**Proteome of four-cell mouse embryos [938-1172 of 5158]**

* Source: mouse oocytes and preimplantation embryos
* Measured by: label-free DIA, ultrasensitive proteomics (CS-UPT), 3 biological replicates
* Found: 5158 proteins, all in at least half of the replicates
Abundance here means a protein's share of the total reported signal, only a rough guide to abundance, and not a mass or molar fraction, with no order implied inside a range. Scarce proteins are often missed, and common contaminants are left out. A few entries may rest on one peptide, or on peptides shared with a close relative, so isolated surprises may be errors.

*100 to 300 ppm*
* ATP-binding cassette sub-family E member 1 (Abce1)
* ATP-binding cassette sub-family F member 3 (Abcf3)
* Phosphatidylserine lipase ABHD16A (Abhd16a)
* Golgi resident protein GCP60 (Acbd3)
* ATP-citrate synthase (Acly)
* Peroxisomal acyl-coenzyme A oxidase 2 (Acox2)
* ADP-dependent glucokinase (Adpgk)
* Adenylosuccinate lyase (Adsl)
* Alpha-methylacyl-CoA racemase (Amacr)
* Annexin A5 (Anxa5)
* AP-2 complex subunit alpha-1 (Ap2a1)
* Apolipoprotein E (Apoe)
* ADP-ribosylation factor-like protein 8A (Arl8a)
* Actin-related protein 2/3 complex subunit 2 (Arpc2)
* Bifunctional purine biosynthesis protein ATIC (Atic)
* Sodium/potassium-transporting ATPase subunit beta-3 (Atp1b3)
* V-type proton ATPase subunit D (Atp6v1d)
* Phospholipid-transporting ATPase IA (Atp8a1)
* BAR/IMD domain-containing adapter protein 2-like 1 (Baiap2l1)
* Bridging integrator 2 (Bin2)
* BRO1 domain-containing protein BROX (Brox)
* F-actin-capping protein subunit alpha-2 (Capza2)
* Ubiquitin-conjugating enzyme E2 R1 (Cdc34)
* Ceramide synthase 6 (Cers6)
* Inhibitor of nuclear factor kappa-B kinase subunit alpha (Chuk)
* Protein CIP2A (Cip2a)
* CDGSH iron-sulfur domain-containing protein 1 (Cisd1)
* Creatine kinase M-type (Ckm)
* Chloride intracellular channel protein 4 (Clic4)
* UMP-CMP kinase 2, mitochondrial (Cmpk2)
* CCR4-NOT transcription complex subunit 1 (Cnot1)
* CCR4-NOT transcription complex subunit 3 (Cnot3)
* CCR4-NOT transcription complex subunit 6-like (Cnot6l)
* Bifunctional coenzyme A synthase (Coasy)
* COP9 signalosome complex subunit 3 (Cops3)
* Coronin-1B (Coro1b)
* Cytochrome c oxidase subunit 5B, mitochondrial (Cox5b)
* Cytochrome c oxidase subunit 6A1, mitochondrial (Cox6a1)
* Cytochrome c oxidase subunit 7B, mitochondrial (Cox7b)
* Casein kinase II subunit alpha (Csnk2a1)
* C-terminal-binding protein 2 (Ctbp2)
* Catenin alpha-1 (Ctnna1)
* Catenin delta-1 (Ctnnd1)
* CXXC motif containing zinc binding protein (Czib)
* Aspartate--tRNA ligase, cytoplasmic (Dars1)
* mRNA-decapping enzyme 1A (Dcp1a)
* Dynactin subunit 1 (Dctn1)
* Dynactin subunit 2 (Dctn2)
* Dihydrofolate reductase (Dhfr)
* Endoribonuclease Dicer (Dicer1)
* DnaJ homolog subfamily C member 3 (Dnajc3)
* Dolichol-phosphate mannosyltransferase subunit 1 (Dpm1)
* Probable E3 ubiquitin-protein ligase DTX2 (Dtx2)
* Cytoplasmic dynein 1 intermediate chain 2 (Dync1i2)
* Cytoplasmic dynein 1 light intermediate chain 1 (Dync1li1)
* Dynein light chain 2, cytoplasmic (Dynll2)
* Enoyl-CoA hydratase, mitochondrial (Echs1)
* 116 kDa U5 small nuclear ribonucleoprotein component (Eftud2)
* Eukaryotic translation initiation factor 3 subunit E (Eif3e)
* Eukaryotic translation initiation factor 3 subunit I (Eif3i)
* Eukaryotic translation initiation factor 4 gamma 1 (Eif4g1)
* ER membrane protein complex subunit 8 (Emc8)
* Ectonucleoside triphosphate diphosphohydrolase 1 (Entpd1)
* Band 4.1-like protein 2 (Epb41l2)
* Epidermal growth factor receptor substrate 15-like 1 (Eps15l1)
* Exocyst complex component 1 (Exoc1)
* Phenylalanine--tRNA ligase alpha subunit (Farsa)
* FHF complex subunit HOOK-interacting protein 1A (Fhip1a)
* Peptidyl-prolyl cis-trans isomerase FKBP3 (Fkbp3)
* Peptidyl-prolyl cis-trans isomerase FKBP5 (Fkbp5)
* Far upstream element-binding protein 1 (Fubp1)
* Glutamate--cysteine ligase regulatory subunit (Gclm)
* FAD-linked sulfhydryl oxidase ALR (Gfer)
* Glutamine--fructose-6-phosphate aminotransferase [isomerizing] 1 (Gfpt1)
* Lactoylglutathione lyase (Glo1)
* Glutamate dehydrogenase 1, mitochondrial (Glud1)
* Golgin subfamily A member 2 (Golga2)
* Golgin subfamily A member 5 (Golga5)
* Growth factor receptor-bound protein 2 (Grb2)
* GDNF-inducible zinc finger protein 1 (Gzf1)
* Hydroxymethylglutaryl-CoA synthase, cytoplasmic (Hmgcs1)
* Heterogeneous nuclear ribonucleoprotein A/B (Hnrnpab)
* Heterogeneous nuclear ribonucleoprotein F (Hnrnpf)
* Heterogeneous nuclear ribonucleoprotein H (Hnrnph1)
* Heterogeneous nuclear ribonucleoprotein L (Hnrnpl)
* Heterogeneous nuclear ribonucleoprotein M (Hnrnpm)
* Heterogeneous nuclear ribonucleoprotein U-like protein 2 (Hnrnpul2)
* Protein Hook homolog 1 (Hook1)
* Homeobox protein Hox-D11 (Hoxd11/Hoxa11/Hoxc11)
* (3R)-3-hydroxyacyl-CoA dehydrogenase (Hsd17b8)
* Isocitrate dehydrogenase [NAD] subunit gamma 1, mitochondrial (Idh3g)
* Interferon-induced transmembrane protein 3 (Ifitm3)
* Ras GTPase-activating-like protein IQGAP1 (Iqgap1)
* Iron-responsive element-binding protein 2 (Ireb2)
* Inosine triphosphate pyrophosphatase (Itpa)
* Alpha-ketoglutarate dehydrogenase component 4 (Kgd4)
* Kinesin-like protein KIF23 (Kif23)
* Kinetochore-associated protein 1 (Kntc1)
* Ragulator complex protein LAMTOR1 (Lamtor1)
* La-related protein 4 (Larp4)
* Delta(14)-sterol reductase LBR (Lbr)
* Vesicular integral-membrane protein VIP36 (Lman2)
* Lamin-B1 (Lmnb1)
* Acyl-protein thioesterase 1 (Lypla1)
* Acyl-protein thioesterase 2 (Lypla2)
* Alpha-mannosidase 2C1 (Man2c1)
* Dual specificity mitogen-activated protein kinase kinase 1 (Map2k1)
* Dual specificity mitogen-activated protein kinase kinase 2 (Map2k2)
* DNA replication licensing factor MCM2 (Mcm2)
* DNA replication licensing factor MCM5 (Mcm5)
* MTOR-associated protein MEAK7 (Meak7)
* Ubiquitin carboxyl-terminal hydrolase MINDY-1 (Mindy1)
* Motile sperm domain-containing protein 1 (Mospd1)
* Mitochondrial amidoxime reducing component 2 (Mtarc2)
* Mitochondrial carrier homolog 1 (Mtch1)
* Myotubularin-related protein 9 (Mtmr9)
* Serine/threonine-protein kinase mTOR (Mtor)
* Metaxin-1 (Mtx1)
* Unconventional myosin-XVIIIa (Myo18a)
* Unconventional myosin-VI (Myo6)
* N-alpha-acetyltransferase 11 (Naa11)
* Alpha-soluble NSF attachment protein (Napa)
* Nicotinate phosphoribosyltransferase (Naprt)
* Asparagine--tRNA ligase, cytoplasmic (Nars1)
* BOS complex subunit NCLN (Ncln)
* NADH dehydrogenase [ubiquinone] 1 alpha subcomplex subunit 13 (Ndufa13)
* NADH dehydrogenase [ubiquinone] 1 beta subcomplex subunit 11, mitochondrial (Ndufb11)
* NADH dehydrogenase [ubiquinone] flavoprotein 1, mitochondrial (Ndufv1)
* Cysteine desulfurase (Nfs1)
* NIF3-like protein 1 (Nif3l1)
* Notchless protein homolog 1 (Nle1)
* Nardilysin (Nrdc)
* Nucleobindin-1 (Nucb1)
* Uridine diphosphate glucose pyrophosphatase NUDT14 (Nudt14)
* Nuclear pore complex protein Nup214 (Nup214)
* Nuclear pore complex protein Nup54 (Nup54)
* Nuclear pore complex protein Nup98-Nup96 (Nup98)
* UDP-N-acetylglucosamine--peptide N-acetylglucosaminyltransferase 110 kDa subunit (Ogt)
* Oxysterol-binding protein 1 (Osbp)
* Succinyl-CoA:3-ketoacid coenzyme A transferase 1, mitochondrial (Oxct1)
* Serine/threonine-protein kinase OSR1 (Oxsr1)
* [Pyruvate dehydrogenase (acetyl-transferring)] kinase isozyme 3, mitochondrial (Pdk3)
* PDZ and LIM domain protein 1 (Pdlim1)
* Peroxisomal membrane protein PEX13 (Pex13)
* Peroxisomal membrane protein PEX14 (Pex14)
* Phosphoglycerate kinase 2 (Pgk2)
* Phosphopentomutase (Pgm2)
* Phosphate-regulating neutral endopeptidase PHEX (Phex)
* GPI-anchor transamidase component PIGS (Pigs)
* Phosphatidylinositol 4,5-bisphosphate 3-kinase catalytic subunit delta isoform (Pik3cd)
* Phosphatidylinositol transfer protein alpha isoform (Pitpna)
* Pyridoxine-5'-phosphate oxidase (Pnpo)
* DNA-directed RNA polymerases I and III subunit RPAC1 (Polr1c)
* DNA-directed RNA polymerase II subunit RPB7 (Polr2g)
* Serine/threonine-protein phosphatase 2A catalytic subunit alpha isoform (Ppp2ca)
* Proteasome subunit alpha type-4 (Psma4)
* Proteasome subunit beta type-1 (Psmb1)
* 26S proteasome non-ATPase regulatory subunit 12 (Psmd12)
* 26S proteasome non-ATPase regulatory subunit 13 (Psmd13)
* 26S proteasome non-ATPase regulatory subunit 14 (Psmd14)
* 26S proteasome non-ATPase regulatory subunit 3 (Psmd3)
* 26S proteasome non-ATPase regulatory subunit 4 (Psmd4)
* 26S proteasome non-ATPase regulatory subunit 6 (Psmd6)
* 26S proteasome non-ATPase regulatory subunit 8 (Psmd8)
* Proteasome activator complex subunit 3 (Psme3)
* Proteasome assembly chaperone 1 (Psmg1)
* Polypyrimidine tract-binding protein 1 (Ptbp1)
* Poly(U)-binding-splicing factor PUF60 (Puf60)
* Ras-related protein Rab-9A (Rab9a)
* Guanine nucleotide exchange factor MSS4 (Rabif)
* Receptor expression-enhancing protein 5 (Reep5)
* Mitochondrial Rho GTPase 2 (Rhot2)
* 2-iminobutanoate/2-iminopropanoate deaminase (Rida)
* Replication protein A 70 kDa DNA-binding subunit (Rpa1)
* Large ribosomal subunit protein uL16-like (Rpl10l)
* Large ribosomal subunit protein uL13 (Rpl13a)
* Large ribosomal subunit protein eL21 (Rpl21)
* Large ribosomal subunit protein eL24 (Rpl24)
* Large ribosomal subunit protein uL24 (Rpl26)
* Large ribosomal subunit protein eL34 (Rpl34)
* Small ribosomal subunit protein eS12 (Rps12)
* Small ribosomal subunit protein uS15 (Rps13)
* Small ribosomal subunit protein uS5 (Rps2)
* Small ribosomal subunit protein uS10 (Rps20)
* Ras-related GTP-binding protein C (Rragc)
* Ras-related GTP-binding protein D (Rragd)
* Ribosomal L1 domain-containing protein 1 (Rsl1d1)
* Deoxynucleoside triphosphate triphosphohydrolase SAMHD1 (Samhd1)
* Small COPII coat GTPase SAR1A (Sar1a)
* SAP domain-containing ribonucleoprotein (Sarnp)
* Sentrin-specific protease 8 (Senp8)
* Serine incorporator 5 (Serinc5)
* Protein SET (Set)
* SH3 domain-containing kinase-binding protein 1 (Sh3kbp1)
* Solute carrier family 12 member 7 (Slc12a7)
* Mitochondrial ornithine transporter 1 (Slc25a15)
* Choline transporter-like protein 2 (Slc44a2)
* Small nuclear ribonucleoprotein G (Snrpg)
* Sorting nexin-9 (Snx9)
* Spastin (Spast)
* Serine/arginine-rich splicing factor 2 (Srsf2)
* Lupus La protein homolog (Ssb)
* Single-stranded DNA-binding protein, mitochondrial (Ssbp1)
* Serine-threonine kinase receptor-associated protein (Strap)
* Dolichyl-diphosphooligosaccharide--protein glycosyltransferase subunit STT3A (Stt3a)
* Syntaxin-12 (Stx12)
* Transcription elongation factor SPT6 (Supt6h)
* Heterogeneous nuclear ribonucleoprotein Q (Syncrip)
* Transforming acidic coiled-coil-containing protein 2 (Tacc2)
* Transaldolase (Taldo1)
* Phosphatidate cytidylyltransferase, mitochondrial (Tamm41)
* Tax1-binding protein 3 (Tax1bp3)
* TBC1 domain family member 1 (Tbc1d1)
* Tubulin-specific chaperone D (Tbcd)
* Protein TCL1B1 (Tcl1b1)
* Transferrin receptor protein 1 (Tfrc)
* Protein mono-ADP-ribosyltransferase TIPARP (Tiparp)
* Talin-2 (Tln2)
* Transmembrane emp24 domain-containing protein 5 (Tmed5)
* Transmembrane protein 256 (Tmem256)
* Dolichyl-diphosphooligosaccharide--protein glycosyltransferase subunit TMEM258 (Tmem258)
* DNA topoisomerase 1 (Top1)
* Tetratricopeptide repeat protein 1 (Ttc1)
* Tetratricopeptide repeat protein 9C (Ttc9c)
* Tubulin--tyrosine ligase-like protein 12 (Ttll12)
* Tubulin gamma-2 chain (Tubg2)
* Ubiquitin-conjugating enzyme E2 H (Ube2h)
* (E3-independent) E2 ubiquitin-conjugating enzyme UBE2O (Ube2o)
* UBX domain-containing protein 4 (Ubxn4)
* Protein unc-119 homolog B (Unc119b)
* Regulator of nonsense transcripts 1 (Upf1)
* Ubiquinol-cytochrome c reductase complex assembly factor 2 (Uqcc2)
* Tryptophan--tRNA ligase, cytoplasmic (Wars1)
* Serine/threonine-protein kinase WNK2 (Wnk2)
* Y-box-binding protein 2 (Ybx2)